== Large ribosomal subunit protein eL6z (RPL6A), Arabidopsis thaliana ==

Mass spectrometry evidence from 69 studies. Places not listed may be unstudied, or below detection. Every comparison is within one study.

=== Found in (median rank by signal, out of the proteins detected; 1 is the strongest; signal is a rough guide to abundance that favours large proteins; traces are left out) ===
- mature pollen; no. 200 of 3700 (1 study)
- seed; no. 310 of 4600 (2 studies, 210 to 420)
- whole plant; no. 310 of 4600 (5 studies, 250 to 730)
- embryo; no. 240 of 1900 (1 study)
- cultured cells; no. 340 of 3500 (3 studies, 250 to 860)
- dry seed; no. 310 of 2800 (1 study)
- seedling (Arabidopsis thaliana with Actinacidiphila bryophytorum); no. 290 of 2400 (1 study)
- seedling; no. 420 of 3900 (18 studies, middle half 270 to 620)
- rosette; no. 400 of 3100 (4 studies, 300 to 520)
- seedling (Arabidopsis thaliana with Actinacidiphila cocklensis); no. 350 of 2400 (1 study)
- leaf epidermis; no. 480 of 3700 (1 study)
- shoot; no. 570 of 4400 (5 studies, 220 to 2100)
- leaf; no. 480 of 2500 (15 studies, middle half 220 to 990)
- root; no. 880 of 5700 (6 studies, 99 to 3400)
- cell suspension culture; no. 1100 of 4800 (1 study)
- leaf trichomes; no. 520 of 940 (1 study)
- leaf epidermis (Arabidopsis thaliana with Fusarium graminearum); no. 1100 of 3600 (1 study)

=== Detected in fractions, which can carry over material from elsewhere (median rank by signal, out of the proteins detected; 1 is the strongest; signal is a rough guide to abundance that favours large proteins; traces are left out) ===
- inflorescence, nuclei-enriched extract; no. 31 of 3200 (1 study)
- seed, monosomes; no. 58 of 6300 (1 study)
- root, plasma membrane; no. 63 of 4800 (1 study)
- seed, polysomes; no. 110 of 5300 (1 study)
- leaf, cell wall; no. 180 of 2300 (1 study)
- leaf, membranes; no. 200 of 2600 (1 study)
- chloroplasts; no. 260 of 3700 (1 study)
- cultured cells, clathrin-coated vesicles; no. 450 of 3400 (1 study)
- leaf, Golgi apparatus; no. 210 of 730 (1 study)

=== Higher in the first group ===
- isoprene-emitting vs wild type, both under drought stress [rosette leaves of six-week-old isoprene-emitting (isoprene synthase-expressing) Arabidopsis thaliana plants vs rosette leaves of six-week-old Arabidopsis thaliana wild-type plants]: 2.2× (n=4)
- 26 h vs 6 h after imbibition [seeds of Arabidopsis thaliana Col-0]: 2.3× (n=3)
- 48 h vs 26 h after imbibition [seeds of Arabidopsis thaliana Col-0]: 1.9× (n=3)
- 72 h white light vs 0 h (etiolated) [whole seedlings of Arabidopsis thaliana Col-0 grown 3 days in the dark]: 1.6× (n=3)
- 96 h white light vs 0 h (etiolated) [whole seedlings of Arabidopsis thaliana Col-0 grown 3 days in the dark]: 1.6× (n=3)
- 48 h phosphate resupply vs continued phosphate starvation [shoots of Arabidopsis thaliana seedlings]: 2.1× (n=4)
- proUBQ10::sfGFP-MfnG (OMY-producing) vs wild type [shoots of 14-day-old Arabidopsis thaliana seedlings grown on MS Gelzan plates]: 1.5× (n=3)

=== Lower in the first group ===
- cold acclimation vs non-acclimated [apoplastic cell wall-associated proteins extracted with CaCl2 from rosettes of Arabidopsis thaliana accession Col-0]: 1.8× (n=4)
- Cvi-0 vs Col-0, imbibed seeds, monosomal fraction [seeds of Arabidopsis thaliana accession Cvi-0 vs seeds of Arabidopsis thaliana accession Col-0]: 9.2× (n=3)
- 150 mM NaCl for 2 days vs untreated, in Col-0 [seedlings of Arabidopsis thaliana Col-0]: 1.5× (n=3)

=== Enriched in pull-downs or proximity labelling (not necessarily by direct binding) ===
- SPL-GFP anti-GFP pull-down vs input [anti-GFP pull-downs from nuclear extracts of induced inflorescences of Arabidopsis thaliana pSPL:SPL-GFP pAP1:AP1-GR ap1 cal plants at 9 days after induction vs nuclear extracts of induced inflorescences of Arabidopsis thaliana pSPL:SPL-GFP pAP1:AP1-GR ap1 cal plants at 9 days after induction]: 4.8× (n=4)
- RPL18 pull-down vs Col-0 control [immunoprecipitates from mitochondria-enriched fractions of Arabidopsis thaliana seedlings]: quantified only in RPL18 IP (n=2)
- ERC1-TurboID pull-down vs TurboID alone [streptavidin pull-downs of biotinylated proteins from Arabidopsis thaliana seedlings expressing TurboID]: 2.1× (n=3)

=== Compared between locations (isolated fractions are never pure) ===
- purified trichomes vs trichome-depleted leaf [Arabidopsis thaliana]: 5.1× higher (n=4)